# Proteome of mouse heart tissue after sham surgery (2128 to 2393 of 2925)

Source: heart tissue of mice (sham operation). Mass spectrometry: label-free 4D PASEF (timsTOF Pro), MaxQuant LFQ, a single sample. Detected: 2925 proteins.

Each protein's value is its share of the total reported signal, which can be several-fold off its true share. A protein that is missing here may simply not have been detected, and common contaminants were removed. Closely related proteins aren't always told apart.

| rank | gene | description | share (ppm) |
| --- | --- | --- | --- |
| 2128 | Nenf | Neudesin | 25 |
| 2129 | Nrap | Nebulin-related-anchoring protein | 25 |
| 2130 | Emc8 | ER membrane protein complex subunit 8 | 25 |
| 2131 | Hsd17b12 | Very-long-chain 3-oxoacyl-CoA reductase | 25 |
| 2132 | H2-K1/H2-D1 | H-2 class I histocompatibility antigen, K-B alpha chain | 25 |
| 2133 | Ap3d1 | AP-3 complex subunit delta-1 | 25 |
| 2134 | Nomo1 | BOS complex subunit NOMO1 | 25 |
| 2135 | Mrpl43 | Large ribosomal subunit protein mL43 | 25 |
| 2136 | Arf6 | ADP-ribosylation factor 6 | 25 |
| 2137 | Dnajb2 | DnaJ homolog subfamily B member 2 | 25 |
| 2138 | Acss2 | Acetyl-coenzyme A synthetase, cytoplasmic | 25 |
| 2139 | Vps37c | Vacuolar protein sorting-associated protein 37C | 25 |
| 2140 | Mmgt1 | ER membrane protein complex subunit 5 | 25 |
| 2141 | Plxnb2 | Plexin-B2 | 25 |
| 2142 | Fars2 | Phenylalanine--tRNA ligase, mitochondrial | 25 |
| 2143 | Nrbp1 | Nuclear receptor-binding protein | 25 |
| 2144 | Gaa | Lysosomal alpha-glucosidase | 24 |
| 2145 | Slc38a3 | Sodium-coupled neutral amino acid transporter 3 | 24 |
| 2146 | Ppm1f | Protein phosphatase 1F | 24 |
| 2147 | Cenpv | Centromere protein V | 24 |
| 2148 | Prrc1 | Protein PRRC1 | 24 |
| 2149 | Iqgap1 | Ras GTPase-activating-like protein IQGAP1 | 24 |
| 2150 | Palld | Palladin | 24 |
| 2151 | Mrpl27 | Large ribosomal subunit protein bL27m | 24 |
| 2152 | Snrpf | Small nuclear ribonucleoprotein F | 24 |
| 2153 | Rad23a | UV excision repair protein RAD23 homolog A | 24 |
| 2154 | Mbnl1/Mbnl2 | Muscleblind-like protein 1 | 24 |
| 2155 | Ankrd1 | Ankyrin repeat domain-containing protein 1 | 24 |
| 2156 | Col6a6 | Collagen alpha-6(VI) chain | 24 |
| 2157 | Tmod1 | Tropomodulin-1 | 24 |
| 2158 | Ppp6c | Serine/threonine-protein phosphatase 6 catalytic subunit | 24 |
| 2159 | Thop1 | Thimet oligopeptidase | 24 |
| 2160 | Wdr82 | WD repeat-containing protein 82 | 24 |
| 2161 | Sars2 | Serine--tRNA ligase, mitochondrial | 24 |
| 2162 | Sgpl1 | Sphingosine-1-phosphate lyase 1 | 24 |
| 2163 | Tjp1 | Tight junction protein 1 | 24 |
| 2164 | Mrpl14 | Large ribosomal subunit protein uL14m | 24 |
| 2165 | Mrps18c | Small ribosomal subunit protein bS18m | 24 |
| 2166 | S100a9 | Protein S100-A9 | 24 |
| 2167 | Strn | Striatin | 24 |
| 2168 | Lrrc10 | Leucine-rich repeat-containing protein 10 | 24 |
| 2169 | Kctd12 | BTB/POZ domain-containing protein KCTD12 | 24 |
| 2170 | Erc1 | ELKS/Rab6-interacting/CAST family member 1 | 24 |
| 2171 | Agps | Alkyldihydroxyacetonephosphate synthase, peroxisomal | 23 |
| 2172 | Limd1 | LIM domain-containing protein 1 | 23 |
| 2173 | Vps4a | Vacuolar protein sorting-associated protein 4A | 23 |
| 2174 | Pgm2 | Phosphopentomutase | 23 |
| 2175 | Lipe | Hormone-sensitive lipase | 23 |
| 2176 | Adprh | ADP-ribosylhydrolase ARH1 | 23 |
| 2177 | Tesc | Calcineurin B homologous protein 3 | 23 |
| 2178 | Armc10 | Armadillo repeat-containing protein 10 | 23 |
| 2179 | Ipo9 | Importin-9 | 23 |
| 2180 | Bola2 | BolA-like protein 2 | 23 |
| 2181 | Trnt1 | CCA tRNA nucleotidyltransferase 1, mitochondrial | 23 |
| 2182 | Vps13c | Intermembrane lipid transfer protein VPS13C | 23 |
| 2183 | Lrrc57 | Leucine-rich repeat-containing protein 57 | 23 |
| 2184 | Impa2 | Inositol monophosphatase 2 | 23 |
| 2185 | Myh11 | Myosin-11 | 23 |
| 2186 | Naga | Alpha-N-acetylgalactosaminidase | 23 |
| 2187 | Api5 | Apoptosis inhibitor 5 | 23 |
| 2188 | Ago2 | Protein argonaute-2 | 23 |
| 2189 | Arfgef2 | Brefeldin A-inhibited guanine nucleotide-exchange protein 2 | 23 |
| 2190 | Cul4a | Cullin-4A | 23 |
| 2191 | Csnk1a1 | Casein kinase I isoform alpha | 23 |
| 2192 | Pfdn1 | Prefoldin subunit 1 | 23 |
| 2193 | Lgmn | Legumain | 23 |
| 2194 | Rsl1d1 | Ribosomal L1 domain-containing protein 1 | 23 |
| 2195 | Cpq | Carboxypeptidase Q | 23 |
| 2196 | Brox | BRO1 domain-containing protein BROX | 23 |
| 2197 | Icam2 | Intercellular adhesion molecule 2 | 23 |
| 2198 | Csrp2 | Cysteine and glycine-rich protein 2 | 23 |
| 2199 | Farsb | Phenylalanine--tRNA ligase beta subunit | 23 |
| 2200 | Aga | N(4)-(beta-N-acetylglucosaminyl)-L-asparaginase | 23 |
| 2201 | Mrpl54 | Large ribosomal subunit protein mL54 | 23 |
| 2202 | Ppic | Peptidyl-prolyl cis-trans isomerase C | 23 |
| 2203 | Nans | N-acetylneuraminate-9-phosphate synthase | 23 |
| 2204 | Tsg101 | Tumor susceptibility gene 101 protein | 23 |
| 2205 | Ccar2 | Cell cycle and apoptosis regulator protein 2 | 23 |
| 2206 | Pex14 | Peroxisomal membrane protein PEX14 | 23 |
| 2207 | Huwe1 | E3 ubiquitin-protein ligase HUWE1 | 22 |
| 2208 | Sntb2 | Beta-2-syntrophin | 22 |
| 2209 | Sfxn3 | Sideroflexin-3 | 22 |
| 2210 | Arfgap1 | ADP-ribosylation factor GTPase-activating protein 1 | 22 |
| 2211 | Atl2 | Atlastin-2 | 22 |
| 2212 | Ogt | UDP-N-acetylglucosamine--peptide N-acetylglucosaminyltransferase 110 kDa subunit | 22 |
| 2213 | Ubqln1 | Ubiquilin-1 | 22 |
| 2214 | Tmem35a | Novel acetylcholine receptor chaperone | 22 |
| 2215 | Pxn | Paxillin | 22 |
| 2216 | Nagk | N-acetyl-D-glucosamine kinase | 22 |
| 2217 | Lamtor1 | Ragulator complex protein LAMTOR1 | 22 |
| 2218 | Vldlr | Very low-density lipoprotein receptor | 22 |
| 2219 | Ly6a | Lymphocyte antigen 6A-2/6E-1 | 22 |
| 2220 | Vps26b | Vacuolar protein sorting-associated protein 26B | 22 |
| 2221 | Lpin1 | Phosphatidate phosphatase LPIN1 | 22 |
| 2222 | Tmem70 | Transmembrane protein 70, mitochondrial | 22 |
| 2223 | Nop56 | Nucleolar protein 56 | 22 |
| 2224 | Luc7l2 | Putative RNA-binding protein Luc7-like 2 | 22 |
| 2225 | Fscn1 | Fascin | 22 |
| 2226 | Slc25a1 | Tricarboxylate transport protein, mitochondrial | 22 |
| 2227 | Rap1gds1 | Rap1 GTPase-GDP dissociation stimulator 1 | 22 |
| 2228 | Tppp | Tubulin polymerization-promoting protein | 22 |
| 2229 | Bcap29 | B-cell receptor-associated protein 29 | 22 |
| 2230 | Odr4 | Protein odr-4 homolog | 22 |
| 2231 | Ap1g1 | AP-1 complex subunit gamma-1 | 22 |
| 2232 | Hectd1 | E3 ubiquitin-protein ligase HECTD1 | 22 |
| 2233 | Thtpa | Thiamine-triphosphatase | 22 |
| 2234 | Ccdc124 | Coiled-coil domain-containing protein 124 | 21 |
| 2235 | Yars1 | Tyrosine--tRNA ligase, cytoplasmic | 21 |
| 2236 | Fubp1 | Far upstream element-binding protein 1 | 21 |
| 2237 | Tor1aip1 | Torsin-1A-interacting protein 1 | 21 |
| 2238 | Ppp1cc | Serine/threonine-protein phosphatase PP1-gamma catalytic subunit | 21 |
| 2239 | Alkbh3 | Alpha-ketoglutarate-dependent dioxygenase alkB homolog 3 | 21 |
| 2240 | Rcn3 | Reticulocalbin-3 | 21 |
| 2241 | Cpe | Carboxypeptidase E | 21 |
| 2242 | Rhob | Rho-related GTP-binding protein RhoB | 21 |
| 2243 | Rps6ka3/Rps6ka1/Rps6ka6 | Ribosomal protein S6 kinase alpha-3 | 21 |
| 2244 | Nup93 | Nuclear pore complex protein Nup93 | 21 |
| 2245 | FAM120A | Constitutive coactivator of PPAR-gamma-like protein 1 | 21 |
| 2246 | Sbds | Ribosome maturation protein SBDS | 21 |
| 2247 | Rcn2 | Reticulocalbin-2 | 21 |
| 2248 | Cd38 | ADP-ribosyl cyclase/cyclic ADP-ribose hydrolase 1 | 21 |
| 2249 | Synpo | Synaptopodin | 21 |
| 2250 | Palm | Paralemmin-1 | 21 |
| 2251 | Ears2 | Nondiscriminating glutamyl-tRNA synthetase EARS2, mitochondrial | 21 |
| 2252 | Pcna | Proliferating cell nuclear antigen | 21 |
| 2253 | Slc25a10 | Mitochondrial dicarboxylate carrier | 21 |
| 2254 | Agfg1 | Arf-GAP domain and FG repeat-containing protein 1 | 21 |
| 2255 | Fam114a2 | Protein FAM114A2 | 21 |
| 2256 | Eftud2 | 116 kDa U5 small nuclear ribonucleoprotein component | 21 |
| 2257 | Actr10 | Actin-related protein 10 | 21 |
| 2258 | Lrrc47 | Leucine-rich repeat-containing protein 47 | 21 |
| 2259 | Chchd1 | Small ribosomal subunit protein mS37 | 21 |
| 2260 | Art1 | GPI-linked NAD(P)(+)--arginine ADP-ribosyltransferase 1 | 21 |
| 2261 | Dtymk | Thymidylate kinase | 21 |
| 2262 | Stxbp3 | Syntaxin-binding protein 3 | 21 |
| 2263 | Grb14 | Growth factor receptor-bound protein 14 | 21 |
| 2264 | Dnajc28 | DnaJ homolog subfamily C member 28 | 21 |
| 2265 | Celf1 | CUGBP Elav-like family member 1 | 21 |
| 2266 | Rabgap1 | Rab GTPase-activating protein 1 | 21 |
| 2267 | Aars2 | Alanine--tRNA ligase, mitochondrial | 21 |
| 2268 | Tbc1d4 | TBC1 domain family member 4 | 21 |
| 2269 | Atp6v0a1 | V-type proton ATPase 116 kDa subunit a 1 | 21 |
| 2270 | Drg1 | Developmentally-regulated GTP-binding protein 1 | 21 |
| 2271 | Fam98a | Protein FAM98A | 20 |
| 2272 | Snx1 | Sorting nexin-1 | 20 |
| 2273 | Mrpl55 | Large ribosomal subunit protein mL55 | 20 |
| 2274 | Dctn6 | Dynactin subunit 6 | 20 |
| 2275 | Nudt12 | NAD-capped RNA hydrolase NUDT12 | 20 |
| 2276 | Srpra | Signal recognition particle receptor subunit alpha | 20 |
| 2277 | Oga | Protein O-GlcNAcase | 20 |
| 2278 | Zpr1 | Zinc finger protein ZPR1 | 20 |
| 2279 | Eif5b | Eukaryotic translation initiation factor 5B | 20 |
| 2280 | Nop58 | Nucleolar protein 58 | 20 |
| 2281 | Fn3k | Fructosamine-3-kinase | 20 |
| 2282 | Ddx17 | Probable ATP-dependent RNA helicase DDX17 | 20 |
| 2283 | Adprs | ADP-ribosylhydrolase ARH3 | 20 |
| 2284 | Ppp1r11 | E3 ubiquitin-protein ligase PPP1R11 | 20 |
| 2285 | Erap1 | Endoplasmic reticulum aminopeptidase 1 | 20 |
| 2286 | Sf3a1 | Splicing factor 3A subunit 1 | 20 |
| 2287 | Strip2 | Striatin-interacting proteins 2 | 20 |
| 2288 | Herc4 | Probable E3 ubiquitin-protein ligase HERC4 | 20 |
| 2289 | Seh1l | Nucleoporin SEH1 | 20 |
| 2290 | Myh9 | Myosin-9 | 20 |
| 2291 | Rnf123 | E3 ubiquitin-protein ligase RNF123 | 20 |
| 2292 | Fbln1 | Fibulin-1 | 20 |
| 2293 | Stub1 | E3 ubiquitin-protein ligase CHIP | 20 |
| 2294 | Mmrn2 | Multimerin-2 | 20 |
| 2295 | Sqstm1 | Sequestosome-1 | 20 |
| 2296 | Lancl2 | LanC-like protein 2 | 20 |
| 2297 | Tkfc | Triokinase/FMN cyclase | 20 |
| 2298 | Hspa2 | Heat shock-related 70 kDa protein 2 | 20 |
| 2299 | Hnrnph2 | Heterogeneous nuclear ribonucleoprotein H2 | 20 |
| 2300 | Sf3b3 | Splicing factor 3B subunit 3 | 20 |
| 2301 | Ttc19 | Tetratricopeptide repeat protein 19, mitochondrial | 20 |
| 2302 | Sephs1 | Selenide, water dikinase 1 | 20 |
| 2303 | Rcsd1 | CapZ-interacting protein | 20 |
| 2304 | Naalad2 | N-acetylated-alpha-linked acidic dipeptidase 2 | 20 |
| 2305 | Dpm1 | Dolichol-phosphate mannosyltransferase subunit 1 | 20 |
| 2306 | Cacna1c | Voltage-dependent L-type calcium channel subunit alpha-1C | 20 |
| 2307 | Snrpa | U1 small nuclear ribonucleoprotein A | 19 |
| 2308 | Kank2 | KN motif and ankyrin repeat domain-containing protein 2 | 19 |
| 2309 | Zw10 | Centromere/kinetochore protein zw10 homolog | 19 |
| 2310 | Fbl | rRNA 2'-O-methyltransferase fibrillarin | 19 |
| 2311 | Fuca2 | Plasma alpha-L-fucosidase | 19 |
| 2312 | Bnip3 | BCL2/adenovirus E1B 19 kDa protein-interacting protein 3 | 19 |
| 2313 | Clpx | ATP-dependent clpX-like chaperone, mitochondrial | 19 |
| 2314 | Atg9a | Autophagy-related protein 9A | 19 |
| 2315 | Ube2g1 | Ubiquitin-conjugating enzyme E2 G1 | 19 |
| 2316 | Rftn1 | Raftlin | 19 |
| 2317 | Grcc10 | Protein C10 | 19 |
| 2318 | Gcn1 | Stalled ribosome sensor GCN1 | 19 |
| 2319 | Prpsap1 | Phosphoribosyl pyrophosphate synthase-associated protein 1 | 19 |
| 2320 | Nt5c1a | Cytosolic 5'-nucleotidase 1A | 19 |
| 2321 | Phkg1 | Phosphorylase b kinase gamma catalytic chain, skeletal muscle/heart isoform | 19 |
| 2322 | Niban1 | Protein Niban 1 | 19 |
| 2323 | Usp13 | Ubiquitin carboxyl-terminal hydrolase 13 | 19 |
| 2324 | Srsf6 | Serine/arginine-rich splicing factor 6 | 19 |
| 2325 | Usp10 | Ubiquitin carboxyl-terminal hydrolase 10 | 19 |
| 2326 | Smc3 | Structural maintenance of chromosomes protein 3 | 19 |
| 2327 | Dctn3 | Dynactin subunit 3 | 19 |
| 2328 | G6pdx/G6pd2 | Glucose-6-phosphate 1-dehydrogenase X | 19 |
| 2329 | Cul2 | Cullin-2 | 19 |
| 2330 | Nrdc | Nardilysin | 19 |
| 2331 | Cyfip1 | Cytoplasmic FMR1-interacting protein 1 | 19 |
| 2332 | Ddx3y | ATP-dependent RNA helicase DDX3Y | 19 |
| 2333 | Clint1 | Clathrin interactor 1 | 19 |
| 2334 | Mrpl42 | Large ribosomal subunit protein mL42 | 19 |
| 2335 | Setd3 | Actin-histidine N-methyltransferase | 19 |
| 2336 | Nnt | NAD(P) transhydrogenase, mitochondrial | 19 |
| 2337 | Bnip1 | Vesicle transport protein SEC20 | 19 |
| 2338 | Gnpda2 | Glucosamine-6-phosphate deaminase 2 | 19 |
| 2339 | Itgb1bp2 | Integrin beta-1-binding protein 2 | 19 |
| 2340 | Abcf1 | ATP-binding cassette sub-family F member 1 | 19 |
| 2341 | Dnajc3 | DnaJ homolog subfamily C member 3 | 19 |
| 2342 | Eif6 | Eukaryotic translation initiation factor 6 | 19 |
| 2343 | Ppp6r3 | Serine/threonine-protein phosphatase 6 regulatory subunit 3 | 19 |
| 2344 | Dab2 | Disabled homolog 2 | 19 |
| 2345 | Pter | N-acetyltaurine hydrolase | 19 |
| 2346 | Ubxn6 | UBX domain-containing protein 6 | 19 |
| 2347 | Kank3 | KN motif and ankyrin repeat domain-containing protein 3 | 19 |
| 2348 | Ero1a | ERO1-like protein alpha | 19 |
| 2349 | Tacc2 | Transforming acidic coiled-coil-containing protein 2 | 18 |
| 2350 | Xpnpep3 | Xaa-Pro aminopeptidase 3 | 18 |
| 2351 | Mcu | Calcium uniporter protein, mitochondrial | 18 |
| 2352 | Lsm8 | U6 snRNA-associated Sm-like protein LSm8 | 18 |
| 2353 | Phkb | Phosphorylase b kinase regulatory subunit beta | 18 |
| 2354 | Tamm41 | Phosphatidate cytidylyltransferase, mitochondrial | 18 |
| 2355 | Slc30a9 | Proton-coupled zinc antiporter SLC30A9, mitochondrial | 18 |
| 2356 | Hbs1l | HBS1-like protein | 18 |
| 2357 | Eif2b2 | Translation initiation factor eIF2B subunit beta | 18 |
| 2358 | Ivns1abp | Influenza virus NS1A-binding protein homolog | 18 |
| 2359 | Pdcd10 | Programmed cell death protein 10 | 18 |
| 2360 | Ctsa | Lysosomal protective protein | 18 |
| 2361 | Alkbh7 | Alpha-ketoglutarate-dependent dioxygenase alkB homolog 7, mitochondrial | 18 |
| 2362 | Myh7 | Myosin-7 | 18 |
| 2363 | Eif4e3 | Eukaryotic translation initiation factor 4E type 3 | 18 |
| 2364 | Myg1 | MYG1 exonuclease | 18 |
| 2365 | Prorsd1 | Prolyl-tRNA synthetase associated domain-containing protein 1 | 18 |
| 2366 | Fam234a | Protein FAM234A | 18 |
| 2367 | Plp2 | Proteolipid protein 2 | 18 |
| 2368 | Eef1e1 | Eukaryotic translation elongation factor 1 epsilon-1 | 18 |
| 2369 | Mfge8 | Lactadherin | 18 |
| 2370 | Arhgap1 | Rho GTPase-activating protein 1 | 18 |
| 2371 | Snx12 | Sorting nexin-12 | 18 |
| 2372 | Arl3 | ADP-ribosylation factor-like protein 3 | 18 |
| 2373 | Pon2 | Serum paraoxonase/arylesterase 2 | 18 |
| 2374 | Lgals3 | Galectin-3 | 18 |
| 2375 | Rilp | Rab-interacting lysosomal protein | 18 |
| 2376 | Lgalsl | Galectin-related protein | 18 |
| 2377 | Plcd1 | 1-phosphatidylinositol 4,5-bisphosphate phosphodiesterase delta-1 | 18 |
| 2378 | Myzap | Myocardial zonula adherens protein | 18 |
| 2379 | Rbbp7 | Histone-binding protein RBBP7 | 18 |
| 2380 | Ruvbl2 | RuvB-like 2 | 18 |
| 2381 | Vps28 | Vacuolar protein sorting-associated protein 28 homolog | 18 |
| 2382 | Thap4 | Peroxynitrite isomerase THAP4 | 18 |
| 2383 | Chtop | Chromatin target of PRMT1 protein | 18 |
| 2384 | Ap5z1 | AP-5 complex subunit zeta-1 | 18 |
| 2385 | Eng | Endoglin | 18 |
| 2386 | Chkb | Choline/ethanolamine kinase | 18 |
| 2387 | Gstt3 | Glutathione S-transferase theta-3 | 18 |
| 2388 | Ogn | Mimecan | 18 |
| 2389 | Prkacb | cAMP-dependent protein kinase catalytic subunit beta | 18 |
| 2390 | Cox19 | Cytochrome c oxidase assembly protein COX19 | 18 |
| 2391 | Skic8 | Superkiller complex protein 8 | 18 |
| 2392 | Homer2 | Homer protein homolog 2 | 18 |
| 2393 | Fbxo22 | F-box only protein 22 | 18 |